**SKI (Yeast SuperKIller) Helicase homolog (skih-2), Caenorhabditis elegans**

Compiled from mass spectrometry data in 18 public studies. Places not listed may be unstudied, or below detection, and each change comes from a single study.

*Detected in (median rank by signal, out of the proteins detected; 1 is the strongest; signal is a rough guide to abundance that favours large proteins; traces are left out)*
  young adult: rank 1100 of 5200 (2 studies, 930 to 1400)
  whole animal: rank 1700 of 5000 (3 studies, 1700 to 2200)
  gonad: rank 1400 of 2700 (1 study)
  embryo: rank 1300 of 1900 (1 study)
  larva: rank 1800 of 3300 (1 study)
  whole body: rank 2700 of 5100 (3 studies, 2600 to 3100)
  whole organism: rank 2700 of 4800 (4 studies, 2300 to 3200)

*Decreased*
  UV-B (60 mJ/cm2, 6 h) vs mock treatment — whole L1 larvae of Caenorhabditis elegans (wild type N2) — 1.7× (n=5)
  UV-B (60 mJ/cm2, 6 h) vs mock treatment — whole L1 larvae of Caenorhabditis elegans lin-52(n771) mutants — 2× (n=5)
  day 6 vs day 0, wild type — insoluble protein aggregates from Caenorhabditis elegans — 1.5× (n=3)

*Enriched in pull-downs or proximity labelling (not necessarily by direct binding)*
  Hsp16.2 pull-down vs pre-immune serum control, at 20 °C — antiserum co-immunoprecipitations from lysate of mixed-stage Caenorhabditis elegans worms — quantified only in Hsp16.2 20 °C (n=3)
  UV-crosslinked vs non-crosslinked oligo(dT) capture, vhl-1(ok161) mutant — oligo(dT) pull-downs from young adult vhl-1(ok161) mutant Caenorhabditis elegans worms — 10× (n=2)

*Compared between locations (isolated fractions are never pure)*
  gonad vs intestine, tissue pooled from five worms — Caenorhabditis elegans — 20× higher (n=4)